Klc2 (Kinesin light chain) in Rattus norvegicus

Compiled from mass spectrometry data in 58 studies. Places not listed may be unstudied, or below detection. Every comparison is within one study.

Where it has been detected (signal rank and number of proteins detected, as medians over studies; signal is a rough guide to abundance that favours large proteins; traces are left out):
INS-1E cells | #690 of 6300 (2 studies, 590 to 790)
Sertoli cells | #640 of 4400 (1 study)
spinal cord | #940 of 6700 (2 studies, 380 to 1500)
INS-1 cells | #840 of 5000 (1 study)
cerebellar white matter | #870 of 4900 (1 study)
cerebellum molecular layer | #920 of 5100 (1 study)
frontal cortex | #1000 of 5800 (2 studies, 480 to 1500)
neurointermediate lobe of pituitary | #1200 of 7400 (2 studies, 690 to 1700)
medial amygdala | #1000 of 4500 (1 study)
nucleus accumbens | #1200 of 5900 (2 studies, 930 to 1400)
medial prefrontal cortex | #1100 of 4500 (1 study)
spermatocytes | #1200 of 4300 (1 study)
cardiomyocytes | #1200 of 4000 (3 studies, 930 to 1900)
cortical neurons | #1300 of 4700 (1 study)
primitive heart tube | #1600 of 7100 (1 study)
testis | #1300 of 4400 (2 studies)
heart primordium | #1700 of 7200 (1 study)
hippocampus | #1400 of 4600 (8 studies, middle half 1200 to 1500)
spermatids | #1400 of 4200 (1 study)
visual cortex | #970 of 1900 (1 study)
trigeminal ganglion | #1600 of 4800 (1 study)
brain | #1500 of 3300 (4 studies, 1000 to 1500)
neocortex | #1500 of 3300 (1 study)
PC12 cells | #1700 of 3700 (2 studies, 1200 to 2200)
kidney | #2300 of 6200 (4 studies, 1600 to 3000)
R28 cells | #2100 of 4200 (1 study)
left ventricle | #2400 of 5400 (1 study)
astrocytes | #2000 of 3700 (1 study)
cultured neuronal cells | #2800 of 6300 (1 study)
prostate | #2200 of 3900 (1 study)
heart | #2600 of 5500 (4 studies, 1400 to 2900)
bone marrow mesenchymal stromal cells | #3000 of 7300 (1 study)
right atrium | #2700 of 5700 (1 study)
left atrium | #2700 of 5600 (1 study)
lung | #3200 of 7600 (2 studies, 2300 to 4100)
right ventricle | #2600 of 5300 (1 study)
skeletal muscle | #2100 of 3400 (1 study)
heart left ventricle | #2200 of 3400 (3 studies, 1600 to 2700)
cerebral cortex | #2500 of 3900 (1 study)
submandibular gland | #2800 of 4700 (1 study)
NR8383 cells | #3400 of 6000 (1 study)
kidney tubules | #3600 of 5900 (1 study)

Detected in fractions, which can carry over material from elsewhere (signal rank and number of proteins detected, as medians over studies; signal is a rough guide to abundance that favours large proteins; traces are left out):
INS-1E cells, cytoplasm | #310 of 6800 (1 study)
frontal cortex, synaptosomes | #520 of 6700 (1 study)
hippocampus, synaptoneurosomes | #550 of 3800 (1 study)
brain, synaptic vesicles | #640 of 3200 (1 study)
INS-1E cells, nucleus | #1200 of 9300 (1 study)
INS-1E cells, membranes | #2700 of 9300 (1 study)

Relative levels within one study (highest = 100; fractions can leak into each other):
testis 100, lung 44, skeletal muscle 41, kidney 37
fractions of INS-1E cells: cytoplasm 100, whole 27, nucleus 24, membranes 5

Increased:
angiotumoroids of primary rat breast tumor cells co-cultured with adipose-derived microvascular fragments in low-attachment culture vs spheroids of primary rat breast tumor cells grown in low-attachment culture | angiotumoroid (tumor cells plus microvascular fragments) vs tumor cell spheroid | 1.8-fold (n=4)

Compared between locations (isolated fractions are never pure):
Rattus norvegicus brain | synaptic vesicle fraction vs synaptosome fraction | 2.2-fold lower (n=3)
Rattus norvegicus | brain vs liver | quantified only in brain (n=3)
Rattus norvegicus | cardiac fibroblasts vs cardiomyocytes | 1.7-fold lower (n=3)
Rattus norvegicus INS-1E cells | cytoplasm vs total lysate | 2.8-fold higher (n=3)
Rattus norvegicus INS-1E cells | membrane fraction vs total lysate | 6.5-fold lower (n=3)
Rattus norvegicus | testis vs kidney | 2.8-fold higher (n=4)

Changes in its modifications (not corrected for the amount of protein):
S589 phosphorylation (B2GV74): differentiated rat L6 myotubes | aripiprazole vs untreated | 2.5-fold lower (n=4)
S589 phosphorylation (B2GV74): differentiated rat L6 myotubes | thapsigargin vs untreated | 7.9-fold higher (n=4)
S608 phosphorylation (B2GV74): differentiated rat L6 myotubes | DNP vs untreated | 6.2-fold higher (n=4)
S608 phosphorylation (B2GV74): differentiated rat L6 myotubes | aripiprazole vs untreated | 2.6-fold higher (n=4)
S608 phosphorylation (B2GV74): differentiated rat L6 myotubes | AICAR and A-769662 vs untreated | 2-fold higher (n=3)
S608 phosphorylation (B2GV74): differentiated rat L6 myotubes | hyperosmotic stress vs untreated | 6.3-fold higher (n=3)
S611 phosphorylation (B2GV74): differentiated rat L6 myotubes | DNP vs untreated | 6.1-fold higher (n=4)
S611 phosphorylation (B2GV74): differentiated rat L6 myotubes | aripiprazole vs untreated | 2.4-fold higher (n=4)
S611 phosphorylation (B2GV74): differentiated rat L6 myotubes | hyperosmotic stress vs untreated | 8.8-fold higher (n=3)
S615 phosphorylation (B2GV74): differentiated rat L6 myotubes | DNP vs untreated | 1.9-fold higher (n=4)
S615 phosphorylation (B2GV74): differentiated rat L6 myotubes | AICAR and A-769662 vs untreated | 1.8-fold higher (n=3)